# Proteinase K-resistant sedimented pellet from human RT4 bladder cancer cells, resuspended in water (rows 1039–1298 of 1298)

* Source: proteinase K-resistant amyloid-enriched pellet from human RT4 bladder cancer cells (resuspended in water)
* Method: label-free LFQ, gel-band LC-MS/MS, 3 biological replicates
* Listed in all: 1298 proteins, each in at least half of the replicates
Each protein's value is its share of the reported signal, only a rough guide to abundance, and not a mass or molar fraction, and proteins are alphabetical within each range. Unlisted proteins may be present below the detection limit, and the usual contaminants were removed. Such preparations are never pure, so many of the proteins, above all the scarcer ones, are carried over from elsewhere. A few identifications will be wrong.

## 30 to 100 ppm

| Symbol | Accession | Protein name |
| --- | --- | --- |
| ACAD8 | Q9UKU7 | Isobutyryl-CoA dehydrogenase, mitochondrial |
| ACOT7 | O00154 | Cytosolic acyl coenzyme A thioester hydrolase |
| ACY1 | Q03154 | Aminoacylase-1 |
| ADH5 | P11766 | Alcohol dehydrogenase class-3 |
| ADPGK | Q9BRR6 | ADP-dependent glucokinase |
| ADRM1 | Q16186 | Proteasomal ubiquitin receptor ADRM1 |
| ALDH16A1 | Q8IZ83 | Aldehyde dehydrogenase family 16 member A1 |
| AMPD2 | Q01433 | AMP deaminase 2 |
| ANAPC7 | Q9UJX3 | Anaphase-promoting complex subunit 7 |
| ANXA1 | P04083 | Annexin A1 |
| AP2B1 | P63010 | AP-2 complex subunit beta |
| AP4B1 | Q9Y6B7 | AP-4 complex subunit beta-1 |
| ARFGEF2 | Q9Y6D5 | Brefeldin A-inhibited guanine nucleotide-exchange protein 2 |
| ARHGEF12 | Q9NZN5 | Rho guanine nucleotide exchange factor 12 |
| ARHGEF6 | Q15052 | Rho guanine nucleotide exchange factor 6 |
| BCAT2 | O15382 | Branched-chain-amino-acid aminotransferase, mitochondrial |
| BMS1 | Q14692 | Ribosome biogenesis protein BMS1 homolog |
| BRCC3 | P46736 | Lys-63-specific deubiquitinase BRCC36 |
| C6orf136 | Q5SQH8 | Uncharacterized protein C6orf136 |
| CALM3/CALM2/CALM1 | P0DP25 | Calmodulin-3 |
| CAPZA1 | P52907 | F-actin-capping protein subunit alpha-1 |
| CASP8 | Q14790 | Caspase-8 |
| CAT | P04040 | Catalase |
| CCAR1 | Q8IX12 | Cell division cycle and apoptosis regulator protein 1 |
| CD59 | P13987 | CD59 glycoprotein |
| CDK1 | P06493 | Cyclin-dependent kinase 1 |
| COPS2 | P61201 | COP9 signalosome complex subunit 2 |
| COPS5 | Q92905 | COP9 signalosome complex subunit 5 |
| CPNE1 | Q99829 | Copine-1 |
| CPOX | P36551 | Oxygen-dependent coproporphyrinogen-III oxidase, mitochondrial |
| CSTF3 | Q12996 | Cleavage stimulation factor subunit 3 |
| DDB1 | Q16531 | DNA damage-binding protein 1 |
| DDHD2 | O94830 | Triacylglycerol hydrolase DDHD2 |
| DDX19A/DDX19B | Q9NUU7 | ATP-dependent RNA helicase DDX19A |
| DDX41 | Q9UJV9 | Probable ATP-dependent RNA helicase DDX41 |
| DDX60 | Q8IY21 | Probable ATP-dependent RNA helicase DDX60 |
| DERA | Q9Y315 | Deoxyribose-phosphate aldolase |
| DHRS7B | Q6IAN0 | Dehydrogenase/reductase SDR family member 7B |
| DICER1 | Q9UPY3 | Endoribonuclease Dicer |
| DLD | P09622 | Dihydrolipoyl dehydrogenase, mitochondrial |
| DNPEP | Q9ULA0 | Aspartyl aminopeptidase |
| DRG1 | Q9Y295 | Developmentally-regulated GTP-binding protein 1 |
| ECPAS | Q5VYK3 | Proteasome adapter and scaffold protein ECM29 |
| EIF5A/EIF5A2/EIF5AL1 | P63241 | Eukaryotic translation initiation factor 5A-1 |
| EPS8L2 | Q9H6S3 | Epidermal growth factor receptor kinase substrate 8-like protein 2 |
| ERAP2 | Q6P179 | Endoplasmic reticulum aminopeptidase 2 |
| ERCC2 | P18074 | General transcription and DNA repair factor IIH helicase subunit XPD |
| ERCC4 | Q92889 | DNA repair endonuclease XPF |
| ESYT1 | Q9BSJ8 | Extended synaptotagmin-1 |
| ESYT2 | A0FGR8 | Extended synaptotagmin-2 |
| FANCI | Q9NVI1 | Fanconi anemia group I protein |
| FARP2 | O94887 | FERM, ARHGEF and pleckstrin domain-containing protein 2 |
| FARSA | Q9Y285 | Phenylalanine--tRNA ligase alpha subunit |
| FBXO38 | Q6PIJ6 | F-box only protein 38 |
| FLAD1 | Q8NFF5 | FAD synthase |
| FPGT | O14772 | Fucose-1-phosphate guanylyltransferase |
| GARS1 | P41250 | Glycine--tRNA ligase |
| GCLC | P48506 | Glutamate--cysteine ligase catalytic subunit |
| GEMIN5 | Q8TEQ6 | Gem-associated protein 5 |
| GMIP | Q9P107 | GEM-interacting protein |
| GPD2 | P43304 | Glycerol-3-phosphate dehydrogenase, mitochondrial |
| GSDME | O60443 | Gasdermin-E |
| HAT1 | O14929 | Histone acetyltransferase type B catalytic subunit |
| HEATR5A | Q86XA9 | HEAT repeat-containing protein 5A |
| HLA-A | P04439 | HLA class I histocompatibility antigen, A alpha chain |
| HYOU1 | Q9Y4L1 | Hypoxia up-regulated protein 1 |
| IFIT1 | P09914 | Antiviral innate immune response effector IFIT1 |
| INTS1 | Q8N201 | Integrator complex subunit 1 |
| INTS5 | Q6P9B9 | Integrator complex subunit 5 |
| IRF3 | Q14653 | Interferon regulatory factor 3 |
| ITGA2 | P17301 | Integrin alpha-2 |
| ITM2B | Q9Y287 | Integral membrane protein 2B |
| ITPR1/ITPR3 | Q14643 | Inositol 1,4,5-trisphosphate-gated calcium channel ITPR1 |
| KRT7 | P08729 | Keratin, type II cytoskeletal 7 |
| LACTB | P83111 | Serine beta-lactamase-like protein LACTB, mitochondrial |
| LNPEP | Q9UIQ6 | Leucyl-cystinyl aminopeptidase |
| LRRC1/SCRIB | Q9BTT6 | Leucine-rich repeat-containing protein 1 |
| LRRC40 | Q9H9A6 | Leucine-rich repeat-containing protein 40 |
| LYPLA1 | O75608 | Acyl-protein thioesterase 1 |
| MCM5 | P33992 | DNA replication licensing factor MCM5 |
| MDH2 | P40926 | Malate dehydrogenase, mitochondrial |
| MED14 | O60244 | Mediator of RNA polymerase II transcription subunit 14 |
| MINPP1 | Q9UNW1 | Multiple inositol polyphosphate phosphatase 1 |
| MMP14 | P50281 | Matrix metalloproteinase-14 |
| MRPL22 | Q9NWU5 | Large ribosomal subunit protein uL22m |
| MRPS24 | Q96EL2 | Small ribosomal subunit protein uS3m |
| MRPS9 | P82933 | Small ribosomal subunit protein uS9m |
| MSH2 | P43246 | DNA mismatch repair protein Msh2 |
| MT-CO2 | P00403 | Cytochrome c oxidase subunit 2 |
| NAGLU | P54802 | Alpha-N-acetylglucosaminidase |
| NAT1 | P18440 | Arylamine N-acetyltransferase 1 |
| NBAS | A2RRP1 | NBAS subunit of NRZ tethering complex |
| NCDN | Q9UBB6 | Neurochondrin |
| NQO1 | P15559 | NAD(P)H dehydrogenase [quinone] 1 |
| NR2C2AP | Q86WQ0 | Nuclear receptor 2C2-associated protein |
| NUP133 | Q8WUM0 | Nuclear pore complex protein Nup133 |
| NUP93 | Q8N1F7 | Nuclear pore complex protein Nup93 |
| NYNRIN | Q9P2P1 | Protein NYNRIN |
| OAS1 | P00973 | 2'-5'-oligoadenylate synthase 1 |
| ORC3 | Q9UBD5 | Origin recognition complex subunit 3 |
| ORMDL2/ORMDL1/ORMDL3 | Q53FV1 | ORM1-like protein 2 |
| OSGEP | Q9NPF4 | tRNA N6-adenosine threonylcarbamoyltransferase |
| PABPC1 | P11940 | Polyadenylate-binding protein 1 |
| PES1 | O00541 | Pescadillo homolog |
| PIP4K2B | P78356 | Phosphatidylinositol 5-phosphate 4-kinase type-2 beta |
| PLS1 | Q14651 | Plastin-1 |
| PLSCR1 | O15162 | Phospholipid scramblase 1 |
| PPP1CB | P62140 | Serine/threonine-protein phosphatase PP1-beta catalytic subunit |
| PPP1R7 | Q15435 | Protein phosphatase 1 regulatory subunit 7 |
| PRORP | O15091 | Mitochondrial ribonuclease P catalytic subunit |
| PSMA4 | P25789 | Proteasome subunit alpha type-4 |
| PSMA5 | P28066 | Proteasome subunit alpha type-5 |
| PSME3 | P61289 | Proteasome activator complex subunit 3 |
| PTPMT1 | Q8WUK0 | Phosphatidylglycerophosphatase and protein-tyrosine phosphatase 1 |
| PUS1 | Q9Y606 | Pseudouridylate synthase 1 homolog |
| PYCR2 | Q96C36 | Pyrroline-5-carboxylate reductase 2 |
| RDH10 | Q8IZV5 | Retinol dehydrogenase 10 |
| RDH13 | Q8NBN7 | Retinol dehydrogenase 13 |
| RPL36AL/RPL36A | Q969Q0 | Ribosomal protein eL42-like |
| S100A11 | P31949 | Protein S100-A11 |
| SCD | O00767 | Stearoyl-CoA desaturase |
| SDHC | Q99643 | Succinate dehydrogenase cytochrome b560 subunit, mitochondrial |
| SEC14L1 | Q92503 | SEC14-like protein 1 |
| SEC24C | P53992 | Protein transport protein Sec24C |
| SMIM7 | Q9BQ49 | Small integral membrane protein 7 |
| SMPD2 | O60906 | Sphingomyelin phosphodiesterase 2 |
| SND1 | Q7KZF4 | Staphylococcal nuclease domain-containing protein 1 |
| SNRPB2 | P08579 | U2 small nuclear ribonucleoprotein B'' |
| SNRPD1 | P62314 | Small nuclear ribonucleoprotein Sm D1 |
| SNRPD2 | P62316 | Small nuclear ribonucleoprotein Sm D2 |
| SNX6 | Q9UNH7 | Sorting nexin-6 |
| SPATA20 | Q8TB22 | Spermatogenesis-associated protein 20 |
| SPPL2A | Q8TCT8 | Signal peptide peptidase-like 2A |
| SRSF7 | Q16629 | Serine/arginine-rich splicing factor 7 |
| SSB | P05455 | Lupus La protein |
| SUCLG1 | P53597 | Succinate--CoA ligase [ADP/GDP-forming] subunit alpha, mitochondrial |
| SUPT16H | Q9Y5B9 | FACT complex subunit SPT16 |
| TAPT1 | Q6NXT6 | Transmembrane anterior posterior transformation protein 1 homolog |
| TBC1D9B | Q66K14 | TBC1 domain family member 9B |
| THADA | Q6YHU6 | tRNA (32-2'-O)-methyltransferase regulator THADA |
| THUMPD3 | Q9BV44 | tRNA (guanine(6)-N(2))-methyltransferase THUMP3 |
| TLCD1 | Q96CP7 | TLC domain-containing protein 1 |
| TLCD3A | Q8TBR7 | TLC domain-containing protein 3A |
| TLR3 | O15455 | Toll-like receptor 3 |
| TMEM161A | Q9NX61 | Transmembrane protein 161A |
| TOE1 | Q96GM8 | Target of EGR1 protein 1 |
| TOR1A | O14656 | Torsin-1A |
| TRAF2 | Q12933 | TNF receptor-associated factor 2 |
| TRMT1L | Q7Z2T5 | tRNA (guanine(27)-N(2))-dimethyltransferase |
| TSR3 | Q9UJK0 | 18S rRNA aminocarboxypropyltransferase |
| TTLL12 | Q14166 | Tubulin--tyrosine ligase-like protein 12 |
| TUBGCP2 | Q9BSJ2 | Gamma-tubulin complex component 2 |
| TXN | P10599 | Thioredoxin |
| U2AF1 | Q01081 | Splicing factor U2AF 35 kDa subunit |
| UBE2M | P61081 | NEDD8-conjugating enzyme Ubc12 |
| UFSP2 | Q9NUQ7 | Ufm1-specific protease 2 |
| USP19 | O94966 | Ubiquitin carboxyl-terminal hydrolase 19 |
| USP5 | P45974 | Ubiquitin carboxyl-terminal hydrolase 5 |
| VAV2 | P52735 | Guanine nucleotide exchange factor VAV2 |
| VPS18 | Q9P253 | Vacuolar protein sorting-associated protein 18 homolog |
| VPS25 | Q9BRG1 | Vacuolar protein-sorting-associated protein 25 |
| WDFY3 | Q8IZQ1 | WD repeat and FYVE domain-containing protein 3 |
| XPO4 | Q9C0E2 | Exportin-4 |
| YIF1A | O95070 | Protein YIF1A |
| YPEL5 | P62699 | Protein yippee-like 5 |
| ZMPSTE24 | O75844 | CAAX prenyl protease 1 homolog |

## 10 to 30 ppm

| Gene name | Protein id | Description |
| --- | --- | --- |
| ACO2 | Q99798 | Aconitate hydratase, mitochondrial |
| ACOT9 | Q9Y305 | Acyl-coenzyme A thioesterase 9, mitochondrial |
| ACP2 | P11117 | Lysosomal acid phosphatase |
| ADGRF1 | Q5T601 | Adhesion G-protein coupled receptor F1 |
| AGPS | O00116 | Alkyldihydroxyacetonephosphate synthase, peroxisomal |
| ALDOA | P04075 | Fructose-bisphosphate aldolase A |
| ALOX5 | P09917 | Polyunsaturated fatty acid 5-lipoxygenase |
| ARFGEF3 | Q5TH69 | Brefeldin A-inhibited guanine nucleotide-exchange protein 3 |
| ATG3 | Q9NT62 | Ubiquitin-like-conjugating enzyme ATG3 |
| ATG4B | Q9Y4P1 | Cysteine protease ATG4B |
| ATP6V1D | Q9Y5K8 | V-type proton ATPase subunit D |
| CANX | P27824 | Calnexin |
| CCT2 | P78371 | T-complex protein 1 subunit beta |
| CHD6/CHD1/CHD2/… | Q8TD26 | Chromodomain-helicase-DNA-binding protein 6 |
| CNOT3 | O75175 | CCR4-NOT transcription complex subunit 3 |
| COPS8 | Q99627 | COP9 signalosome complex subunit 8 |
| CPT2 | P23786 | Carnitine O-palmitoyltransferase 2, mitochondrial |
| CWC22 | Q9HCG8 | Pre-mRNA-splicing factor CWC22 homolog |
| DDX46 | Q7L014 | Probable ATP-dependent RNA helicase DDX46 |
| DHRSX | Q8N5I4 | Polyprenol dehydrogenase |
| DNAJC10 | Q8IXB1 | DnaJ homolog subfamily C member 10 |
| FAM83H | Q6ZRV2 | Protein FAM83H |
| FIS1 | Q9Y3D6 | Mitochondrial fission 1 protein |
| G6PC3 | Q9BUM1 | Glucose-6-phosphatase 3 |
| GLUD2/GLUD1 | P49448 | Glutamate dehydrogenase 2, mitochondrial |
| GNPAT | O15228 | Dihydroxyacetone phosphate acyltransferase |
| GSTZ1 | O43708 | Maleylacetoacetate isomerase |
| HEATR6 | Q6AI08 | HEAT repeat-containing protein 6 |
| HELZ2 | Q9BYK8 | 3'-5' exoribonuclease HELZ2 |
| HLA-DRA | P01903 | HLA class II histocompatibility antigen, DR alpha chain |
| HMGCS1 | Q01581 | Hydroxymethylglutaryl-CoA synthase, cytoplasmic |
| HPGD | P15428 | 15-hydroxyprostaglandin dehydrogenase [NAD(+)] |
| HSD17B10 | Q99714 | 3-hydroxyacyl-CoA dehydrogenase type-2 |
| ITGB1 | P05556 | Integrin beta-1 |
| KATNAL2 | Q8IYT4 | Katanin p60 ATPase-containing subunit A-like 2 |
| KPNA1 | P52294 | Importin subunit alpha-5 |
| KRT18 | P05783 | Keratin, type I cytoskeletal 18 |
| LONP1 | P36776 | Lon protease homolog, mitochondrial |
| MAIP1 | Q8WWC4 | m-AAA protease-interacting protein 1, mitochondrial |
| MAP2K4 | P45985 | Dual specificity mitogen-activated protein kinase kinase 4 |
| MDN1 | Q9NU22 | Midasin |
| MMS22L | Q6ZRQ5 | Protein MMS22-like |
| MRPL37 | Q9BZE1 | Large ribosomal subunit protein mL37 |
| NAP1L4 | Q99733 | Nucleosome assembly protein 1-like 4 |
| NCEH1 | Q6PIU2 | Neutral cholesterol ester hydrolase 1 |
| NIPBL | Q6KC79 | Nipped-B-like protein |
| NOP56 | O00567 | Nucleolar protein 56 |
| NT5E | P21589 | 5'-nucleotidase |
| NUP160 | Q12769 | Nuclear pore complex protein Nup160 |
| OGA | O60502 | Protein O-GlcNAcase |
| OTULIN | Q96BN8 | Ubiquitin thioesterase otulin |
| PMPCA | Q10713 | Mitochondrial-processing peptidase subunit alpha |
| PMVK | Q15126 | Phosphomevalonate kinase |
| POLR2E | P19388 | DNA-directed RNA polymerases I, II, and III subunit RPABC1 |
| POLR2H | P52434 | DNA-directed RNA polymerases I, II, and III subunit RPABC3 |
| POR | P16435 | NADPH--cytochrome P450 reductase |
| PPP1R14B | Q96C90 | Protein phosphatase 1 regulatory subunit 14B |
| PPP2R5E | Q16537 | Serine/threonine-protein phosphatase 2A 56 kDa regulatory subunit epsilon isoform |
| PPP6R2 | O75170 | Serine/threonine-protein phosphatase 6 regulatory subunit 2 |
| PPT1 | P50897 | Palmitoyl-protein thioesterase 1 |
| PSMD14 | O00487 | 26S proteasome non-ATPase regulatory subunit 14 |
| PSMF1 | Q92530 | Proteasome inhibitor PI31 subunit |
| PSMG1 | O95456 | Proteasome assembly chaperone 1 |
| PTP4A2/PTP4A1 | Q12974 | Protein tyrosine phosphatase type IVA 2 |
| RCE1 | Q9Y256 | CAAX prenyl protease 2 |
| RDH14 | Q9HBH5 | Retinol dehydrogenase 14 |
| RPS27L/RPS27 | Q71UM5 | Ribosomal protein eS27-like |
| RPS6KA3/RPS6KA6/RPS6KA2/… | P51812 | Ribosomal protein S6 kinase alpha-3 |
| RTCB | Q9Y3I0 | RNA-splicing ligase RtcB homolog |
| SET/SETSIP | Q01105 | Protein SET |
| SKIC2 | Q15477 | Superkiller complex protein 2 |
| SLC25A10 | Q9UBX3 | Mitochondrial dicarboxylate carrier |
| SLC44A2 | Q8IWA5 | Choline transporter-like protein 2 |
| SNTB2 | Q13425 | Beta-2-syntrophin |
| SPG21 | Q9NZD8 | Maspardin |
| STXBP2 | Q15833 | Syntaxin-binding protein 2 |
| TACSTD2 | P09758 | Tumor-associated calcium signal transducer 2 |
| TBC1D22A/TBC1D22B | Q8WUA7 | TBC1 domain family member 22A |
| TIMM50 | Q3ZCQ8 | Mitochondrial import inner membrane translocase subunit TIM50 |
| TOMM40 | O96008 | Mitochondrial import receptor subunit TOM40 homolog |
| TOR3A | Q9H497 | Torsin-3A |
| TYSND1 | Q2T9J0 | Peroxisomal leader peptide-processing protease |
| UBA1 | P22314 | Ubiquitin-like modifier-activating enzyme 1 |
| UBA2 | Q9UBT2 | SUMO-activating enzyme subunit 2 |
| UCHL5 | Q9Y5K5 | Ubiquitin carboxyl-terminal hydrolase isozyme L5 |
| YWHAH | Q04917 | 14-3-3 protein eta |

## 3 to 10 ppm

| Gene | Accession | Description |
| --- | --- | --- |
| APAF1 | O14727 | Apoptotic protease-activating factor 1 |
| HSPE1 | P61604 | 10 kDa heat shock protein, mitochondrial |
| LRATD2 | Q96KN1 | Protein LRATD2 |
| PGK1 | P00558 | Phosphoglycerate kinase 1 |
| SLC23A2 | Q9UGH3 | Solute carrier family 23 member 2 |
| TSPAN14 | Q8NG11 | Tetraspanin-14 |
| ZNF525/ZNF813/ZNF468/… | Q8N782 | Zinc finger protein 525 |

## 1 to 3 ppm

| Gene | Accession | Protein name |
| --- | --- | --- |
| ATR | Q13535 | Serine/threonine-protein kinase ATR |